# Danio rerio cpda – Carboxypeptidase D

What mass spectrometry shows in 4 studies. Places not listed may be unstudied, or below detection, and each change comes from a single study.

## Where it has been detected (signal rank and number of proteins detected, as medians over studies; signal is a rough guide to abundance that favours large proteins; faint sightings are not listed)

- larval trunk	rank 370 of 6800 (1 study)
- embryo	rank 650 of 3800 (1 study)
- gastrointestinal tract	rank 460 of 1700 (1 study)
- PAC2 cells	rank 1700 of 6400 (1 study)